## Proteins co-purifying with GFP-tagged VPS39 compared with GFP alone in pig WSL cells infected with African swine fever virus (rows 1–124 of 249)

African swine fever virus is a large DNA virus that causes a lethal haemorrhagic disease of pigs. Its proteins CP204L and A137R are reported to bind VPS39, a HOPS complex subunit involved in endolysosomal fusion and in lysosome–mitochondria contacts. Wild-boar lung-derived WSL cells stably expressing porcine VPS39-GFP, or GFP alone as a background control, were infected with the Armenia/07 isolate. The bait and its partners were then captured on GFP-trap beads.

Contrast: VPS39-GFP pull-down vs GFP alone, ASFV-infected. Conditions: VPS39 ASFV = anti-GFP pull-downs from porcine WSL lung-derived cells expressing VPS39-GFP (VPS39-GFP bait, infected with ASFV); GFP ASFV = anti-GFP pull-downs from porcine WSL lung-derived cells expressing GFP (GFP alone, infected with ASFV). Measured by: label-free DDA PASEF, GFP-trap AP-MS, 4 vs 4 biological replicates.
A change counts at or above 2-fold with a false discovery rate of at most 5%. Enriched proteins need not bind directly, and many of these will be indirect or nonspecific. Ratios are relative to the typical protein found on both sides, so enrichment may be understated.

Of 959 proteins tested, 249 were enriched.

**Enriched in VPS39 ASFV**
ENSSSCP00000044214 ENSSSCG00000010214 cyclin dependent kinase 1 - NCBI gene (formerly Entrezgene) 100155762	58×, 4/4 agree
ENSSSCP00000000432 ENSSSCG00000000405 of 1 Hsap:ATP synthase F1 subunit beta - HGNC:830	45×, 4/4 agree
ENSSSCP00000066842 ENSSSCG00000009898 GCN1 activator of EIF2AK4 - VGNC Symbol VGNC:88390	44×, 4/4 agree
ENSSSCP00000022897 ENSSSCG00000028197 phosphofructokinase liver type - VGNC Symbol VGNC:91337	33×, 4/4 agree
ATP5F1A ATP synthase F(1) complex subunit alpha, mitochondrial	32×, 4/4 agree
ENSSSCP00000017885 ENSSSCG00000016877 nicotinamide nucleotide transhydrogenase - HGNC:7863	29×, 4/4 agree
ENSSSCP00000012379 ENSSSCG00000011616 COPI coat complex subunit gamma 1 - VGNC Symbol VGNC:86897	24×, 4/4 agree
ENSSSCP00000002634 ENSSSCG00000002433 proteasome 26S subunit ATPase 1 - VGNC Symbol VGNC:91912	24×, 4/4 agree
ENSSSCP00000033514 ENSSSCG00000011214 N-glycanase 1 - VGNC Symbol VGNC:90734	23×, 4/4 agree
ENSSSCP00000018226 ENSSSCG00000017203 galactokinase 1 - VGNC Symbol VGNC:88326	23×, 4/4 agree
ENSSSCP00000038203 ENSSSCG00000006502 Rho/Rac guanine nucleotide exchange factor 2 - VGNC Symbol VGNC:85493	20×, 4/4 agree
ENSSSCP00000017323 ENSSSCG00000016349 NADH:ubiquinone oxidoreductase subunit A10 - VGNC Symbol VGNC:96435	17×, 4/4 agree
ENSSSCP00000040607 ENSSSCG00000034086 ATP synthase F1 subunit gamma - VGNC Symbol VGNC:96463	16×, 4/4 agree
ENSSSCP00000053665 ENSSSCG00000017694 acetyl-CoA carboxylase alpha - VGNC Symbol VGNC:84997	14×, 4/4 agree
ENSSSCP00000036235 ENSSSCG00000003042 descr. not available	13×, 4/4 agree
CRYAB Alpha-crystallin B chain	13×, 4/4 agree
ENSSSCP00000065643 ENSSSCG00000024564 inner membrane mitochondrial protein - VGNC Symbol VGNC:89124	13×, 4/4 agree
ENSSSCP00000023921 ENSSSCG00000026025 3-hydroxy-3-methylglutaryl-CoA lyase - VGNC Symbol VGNC:88904	12×, 4/4 agree
ENSSSCP00000051264 ENSSSCG00000039235 proteasome 26S subunit ATPase 4 - VGNC Symbol VGNC:91915	12×, 4/4 agree
ENSSSCP00000021697 ENSSSCG00000023318 methionyl-tRNA synthetase 1 - VGNC Symbol VGNC:90028	12×, 4/4 agree
ENSSSCP00000073271 ENSSSCG00000007845 ubiquinol-cytochrome c reductase core protein 2 - VGNC Symbol VGNC:94729	11×, 4/4 agree
ENSSSCP00000066244 ENSSSCG00000027669 tensin 1 - HGNC:11973	11×, 4/4 agree
ENSSSCP00000040189 ENSSSCG00000023272 integrin linked kinase - VGNC Symbol VGNC:89121	11×, 4/4 agree
ENSSSCP00000073788 ENSSSCG00000010821 glutamyl-prolyl-tRNA synthetase 1 - VGNC Symbol VGNC:96283	10×, 4/4 agree
ENSSSCP00000074536 ENSSSCG00000013745 phenylalanyl-tRNA synthetase subunit alpha - VGNC Symbol VGNC:88014	9.5×, 4/4 agree
ENSSSCP00000040188 ENSSSCG00000027827 UDP-galactose-4-epimerase - VGNC Symbol VGNC:88325	9.2×, 4/4 agree
ENSSSCP00000016354 ENSSSCG00000015424 proteasome 26S subunit ATPase 2 - VGNC Symbol VGNC:91913	8.9×, 4/4 agree
ENSSSCP00000022034 ENSSSCG00000020666 EH domain containing 4 - VGNC Symbol VGNC:87598	8.7×, 4/4 agree
ENSSSCP00000022087 ENSSSCG00000026395 threonyl-tRNA synthetase 2 mitochondrial - VGNC Symbol VGNC:96766	8.6×, 4/4 agree
RPS18 Small ribosomal subunit protein uS13	8.6×, 4/4 agree
ENSSSCP00000022764 ENSSSCG00000024168 aminoacyl tRNA synthetase complex interacting multifunctional protein 1 - VGNC Symbol VGNC:85202	8.5×, 4/4 agree
ATP2A2 Sarcoplasmic/endoplasmic reticulum calcium ATPase 2	8.5×, 4/4 agree
ENSSSCP00000059968 ENSSSCG00000013239 proteasome 26S subunit ATPase 3 - VGNC Symbol VGNC:100331	8.4×, 4/4 agree
ENSSSCP00000050669 ENSSSCG00000032180 minichromosome maintenance complex component 7 - VGNC Symbol VGNC:90076	8.4×, 4/4 agree
ENSSSCP00000032503 ENSSSCG00000032031 glutaminyl-tRNA synthetase 1 - VGNC Symbol VGNC:92024	8.2×, 4/4 agree
ENSSSCP00000040335 ENSSSCG00000009916 acyl-CoA dehydrogenase short chain - VGNC Symbol VGNC:97862	7.9×, 4/4 agree
ENSSSCP00000068686 ENSSSCG00000021821 myosin IC - VGNC Symbol VGNC:90526	7.6×, 4/4 agree
ENSSSCP00000032416 ENSSSCG00000046387 proteasome 26S subunit non-ATPase 2 - NCBI gene (formerly Entrezgene) 100627568	7.6×, 4/4 agree
ENSSSCP00000043346 ENSSSCG00000029005 karyopherin subunit alpha 2 - VGNC Symbol VGNC:89561	7.4×, 4/4 agree
ENSSSCP00000043344 ENSSSCG00000010739 C-terminal binding protein 2 - VGNC Symbol VGNC:87054	7×, 4/4 agree
ENSSSCP00000048016 ENSSSCG00000033526 BAG cochaperone 2 - VGNC Symbol VGNC:85744	6.9×, 4/4 agree
ENSSSCP00000011907 ENSSSCG00000011158 phosphofructokinase platelet - VGNC Symbol VGNC:96481	6.9×, 4/4 agree
ENSSSCP00000067806 ENSSSCG00000014411 leucyl-tRNA synthetase 1 - VGNC Symbol VGNC:89643	6.8×, 4/4 agree
ENSSSCP00000015721 ENSSSCG00000014802 nuclear mitotic apparatus protein 1 - VGNC Symbol VGNC:90969	6.8×, 4/4 agree
ENSSSCP00000049299 ENSSSCG00000034617 ribosomal protein S27a - VGNC Symbol VGNC:92438	6.5×, 4/4 agree
ENSSSCP00000018562 ENSSSCG00000017514 karyopherin subunit beta 1 - VGNC Symbol VGNC:89567	6.5×, 4/4 agree
ENSSSCP00000026071 ENSSSCG00000025534 chromosome segregation 1 like - VGNC Symbol VGNC:96039	6.4×, 4/4 agree
ENSSSCP00000058218 ENSSSCG00000038950 valyl-tRNA synthetase 1 - VGNC Symbol VGNC:94800	6.4×, 4/4 agree
ENSSSCP00000053326 ENSSSCG00000040738 dynein cytoplasmic 1 heavy chain 1 - HGNC:2961	6.4×, 4/4 agree
VDAC1 Non-selective voltage-gated ion channel VDAC1	6.3×, 4/4 agree
SFXN1 Sideroflexin-1	6.3×, 4/4 agree
ENSSSCP00000013421 ENSSSCG00000012623 solute carrier family 25 member 5 - VGNC Symbol VGNC:93022	6.2×, 4/4 agree
ENSSSCP00000036377 ENSSSCG00000005038 proteasome 26S subunit ATPase 6 - VGNC Symbol VGNC:91917	6.1×, 4/4 agree
ENSSSCP00000011432 ENSSSCG00000010723 acyl-CoA dehydrogenase short/branched chain - VGNC Symbol VGNC:97863	6×, 4/4 agree
ENSSSCP00000045513 ENSSSCG00000032472 solute carrier family 25 member 11 - VGNC Symbol VGNC:92991	5.9×, 4/4 agree
VDAC2 Non-selective voltage-gated ion channel VDAC2	5.8×, 4/4 agree
ENSSSCP00000067825 ENSSSCG00000007952 TNF receptor associated protein 1 - VGNC Symbol VGNC:94371	5.8×, 4/4 agree
ENSSSCP00000034039 ENSSSCG00000032498 isocitrate dehydrogenase (NAD(+)) 3 catalytic subunit alpha - HGNC:5384	5.6×, 4/4 agree
ENSSSCP00000015774 ENSSSCG00000014855 ribosomal protein S3 - NCBI gene (formerly Entrezgene) 733671	5.6×, 4/4 agree
ENSSSCP00000040673 ENSSSCG00000037549 glutamate-cysteine ligase modifier subunit - VGNC Symbol VGNC:88387	5.5×, 4/4 agree
ENSSSCP00000067692 ENSSSCG00000005976 NADH:ubiquinone oxidoreductase subunit B9 - VGNC Symbol VGNC:90649	5.4×, 2/2 agree
ENSSSCP00000036736 ENSSSCG00000001852 isocitrate dehydrogenase (NADP(+)) 2 - NCBI gene (formerly Entrezgene) 397603	5.4×, 4/4 agree

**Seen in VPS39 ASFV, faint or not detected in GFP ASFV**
ENSSSCP00000005101 ENSSSCG00000004731 VPS39 subunit of HOPS complex - VGNC Symbol VGNC:94854	4/4 replicates
ENSSSCP00000000101 ENSSSCG00000000097 of 1 Hsap:translocase of outer mitochondrial membrane 22 - HGNC:18002	4/4 replicates
ENSSSCP00000041267 ENSSSCG00000036659 nipsnap homolog 2 - HGNC:4179	4/4 replicates
ENSSSCP00000058789 ENSSSCG00000017829 small G protein signaling modulator 2 - VGNC Symbol VGNC:92801	4/4 replicates
ENSSSCP00000013654 ENSSSCG00000012844 solute carrier family 25 member 22 - VGNC Symbol VGNC:92999	4/4 replicates
ENSSSCP00000027504 ENSSSCG00000022005 sideroflexin 3 - VGNC Symbol VGNC:92785	4/4 replicates
ENSSSCP00000074552 ENSSSCG00000015784 acyl-CoA synthetase long chain family member 1 - VGNC Symbol VGNC:96294	4/4 replicates
ENSSSCP00000055209 ENSSSCG00000039265 cytochrome c oxidase subunit 6A1 - VGNC Symbol VGNC:86925	4/4 replicates
ATP5MF ATP synthase F(0) complex subunit f, mitochondrial	4/4 replicates
ENSSSCP00000006998 ENSSSCG00000006564 RAB13 member RAS onco family - VGNC Symbol VGNC:98842	4/4 replicates
ENSSSCP00000011737 ENSSSCG00000011003 NADH:ubiquinone oxidoreductase subunit B6 - NCBI gene (formerly Entrezgene) 733605	4/4 replicates
ENSSSCP00000006947 ENSSSCG00000006520 secretory carrier membrane protein 3 - VGNC Symbol VGNC:92607	4/4 replicates
ENSSSCP00000014649 ENSSSCG00000013778 NADH:ubiquinone oxidoreductase subunit B7 - VGNC Symbol VGNC:90648	4/4 replicates
ENSSSCP00000039542 ENSSSCG00000040859 LLGL scribble cell polarity complex component 1 - VGNC Symbol VGNC:89746	4/4 replicates
ENSSSCP00000007329 ENSSSCG00000006874 palmdelphin - VGNC Symbol VGNC:91162	4/4 replicates
ENSSSCP00000018942 ENSSSCG00000017882 MYB binding protein 1a - VGNC Symbol VGNC:90497	4/4 replicates
ENSSSCP00000040462 ENSSSCG00000025187 transmembrane protein 126A - NCBI gene (formerly Entrezgene) 100627094	4/4 replicates
ENSSSCP00000032171 ENSSSCG00000035080 ribosomal protein L23a - VGNC Symbol VGNC:92426	4/4 replicates
ENSSSCP00000063446 ENSSSCG00000036086 paired box 5 - VGNC Symbol VGNC:91194	4/4 replicates
ENSSSCP00000070801 ENSSSCG00000013017 EH domain containing 1 - VGNC Symbol VGNC:87595	4/4 replicates
ENSSSCP00000060653 ENSSSCG00000029279 G protein subunit alpha 11 - VGNC Symbol VGNC:88517	4/4 replicates
ENSSSCP00000011182 ENSSSCG00000010495 aldehyde dehydrogenase 18 family member A1 - VGNC Symbol VGNC:85237	4/4 replicates
ENSSSCP00000012823 ENSSSCG00000012042 ATP synthase peripheral stalk subunit OSCP - NCBI gene (formerly Entrezgene) 733678	4/4 replicates
ENSSSCP00000061578 ENSSSCG00000004935 3-hydroxyacyl-CoA dehydratase 3 - VGNC Symbol VGNC:88767	4/4 replicates
ENSSSCP00000067108 ENSSSCG00000000951 cysteine and glycine rich protein 2 - VGNC Symbol VGNC:103226	4/4 replicates
ENSSSCP00000014484 ENSSSCG00000013630 dynamin 2 - VGNC Symbol VGNC:87381	4/4 replicates
ENSSSCP00000058556 ENSSSCG00000031913 NADH:ubiquinone oxidoreductase subunit B4 - VGNC Symbol VGNC:90647	4/4 replicates
ENSSSCP00000057600 ENSSSCG00000009233 glycerol-3-phosphate acyltransferase 3 - VGNC Symbol VGNC:88572	4/4 replicates
ENSSSCP00000064754 ENSSSCG00000022126 epidermal growth factor receptor - VGNC Symbol VGNC:87587	4/4 replicates
ENSSSCP00000052228 ENSSSCG00000012758 NAD(P) dependent steroid dehydrogenase-like - NCBI gene (formerly Entrezgene) 100157894	4/4 replicates
ENSSSCP00000000577 ENSSSCG00000000547 mitochondrial ribosomal protein S35 - VGNC Symbol VGNC:103303	4/4 replicates
ENSSSCP00000037700 ENSSSCG00000017877 ankyrin repeat and FYVE domain containing 1 - VGNC Symbol VGNC:85314	4/4 replicates
ENSSSCP00000007635 ENSSSCG00000007173 isocitrate dehydrogenase (NAD(+)) 3 non-catalytic subunit beta - NCBI gene (formerly Entrezgene) 733641	4/4 replicates
ENSSSCP00000045121 ENSSSCG00000026612 translocase of inner mitochondrial membrane 50 - VGNC Symbol VGNC:93991	4/4 replicates
ENSSSCP00000057643 ENSSSCG00000003413 mechanistic target of rapamycin kinase - VGNC Symbol VGNC:90466	4/4 replicates
ENSSSCP00000016440 ENSSSCG00000015504 calcyclin binding protein - VGNC Symbol VGNC:86133	4/4 replicates
ENSSSCP00000061533 ENSSSCG00000010116 solute carrier family 25 member 1 - VGNC Symbol VGNC:92990	4/4 replicates
ENSSSCP00000060242 ENSSSCG00000012459 apolipoprotein O like - HGNC:24009	4/4 replicates
ENSSSCP00000038749 ENSSSCG00000000039 DNA polymerase delta interacting protein 3 - VGNC Symbol VGNC:91630	4/4 replicates
ENSSSCP00000003344 ENSSSCG00000003089 translocase of outer mitochondrial membrane 40 - VGNC Symbol VGNC:94305	4/4 replicates
ENSSSCP00000011319 ENSSSCG00000010625 structural maintenance of chromosomes 3 - VGNC Symbol VGNC:93239	4/4 replicates
ENSSSCP00000015200 ENSSSCG00000014289 ubiquinol-cytochrome c reductase complex III subunit VII - VGNC Symbol VGNC:94730	4/4 replicates
ENSSSCP00000055290 ENSSSCG00000037120 thymidine kinase 1 - VGNC Symbol VGNC:94007	4/4 replicates
ENSSSCP00000073386 ENSSSCG00000003264 CCR4-NOT transcription complex subunit 3 - VGNC Symbol VGNC:86835	4/4 replicates
ENSSSCP00000074283 ENSSSCG00000005602 GTPase activating protein and VPS9 domains 1 - VGNC Symbol VGNC:88347	4/4 replicates
ENSSSCP00000027300 ENSSSCG00000026108 CDC42 effector protein 1 - VGNC Symbol VGNC:86455	4/4 replicates
ENSSSCP00000046544 ENSSSCG00000015050 zw10 kinetochore protein - VGNC Symbol VGNC:95340	4/4 replicates
ENSSSCP00000069413 ENSSSCG00000002722 DEAD-box helicase 19B - HGNC:2742	4/4 replicates
ENSSSCP00000013592 ENSSSCG00000012783 isocitrate dehydrogenase (NAD(+)) 3 non-catalytic subunit gamma - HGNC:5386	4/4 replicates
ENSSSCP00000012037 ENSSSCG00000011290 HIG1 hypoxia inducible domain family member 1A - HGNC:29527	4/4 replicates
ENSSSCP00000059228 ENSSSCG00000028504 replication factor C subunit 2 - VGNC Symbol VGNC:92232	4/4 replicates
ENSSSCP00000019211 ENSSSCG00000031088 descr. not available	4/4 replicates
ENSSSCP00000003276 ENSSSCG00000029070 platelet activating factor acetylhydrolase 1b catalytic subunit 3 - VGNC Symbol VGNC:91152	4/4 replicates
ENSSSCP00000003032 ENSSSCG00000002813 katanin regulatory subunit B1 - VGNC Symbol VGNC:89312	4/4 replicates
ENSSSCP00000011389 ENSSSCG00000010690 SEC23 interacting protein - VGNC Symbol VGNC:92675	4/4 replicates
FLOT1 Flotillin-1	4/4 replicates
ENSSSCP00000012554 ENSSSCG00000011783 eukaryotic translation initiation factor 2B subunit epsilon - VGNC Symbol VGNC:87612	4/4 replicates
ENSSSCP00000071961 ENSSSCG00000014280 of 2 Hsap:RAD50 double strand break repair protein - HGNC:9816	4/4 replicates
ENSSSCP00000031967 ENSSSCG00000038947 heteroous nuclear ribonucleoprotein C - NCBI gene (formerly Entrezgene) 100626496	4/4 replicates
ENSSSCP00000016018 ENSSSCG00000046892 ATP synthase membrane subunit g - NCBI gene (formerly Entrezgene) 396956	4/4 replicates
ENSSSCP00000052481 ENSSSCG00000039843 importin 9 - VGNC Symbol VGNC:95913	4/4 replicates
ENSSSCP00000052867 ENSSSCG00000012325 structural maintenance of chromosomes 1A - VGNC Symbol VGNC:93236	4/4 replicates

Respiratory-chain and ATP synthase subunits are prominent in the enriched set, along with the outer-membrane translocase TOMM and the mitochondrial carrier SLC25A22. Three 26S proteasome regulatory ATPases (PSMC1, PSMC2 and PSMC4) and several aminoacyl-tRNA synthetases also co-purify. These are co-purification results with an overexpressed bait, so direct binding cannot be inferred for individual proteins.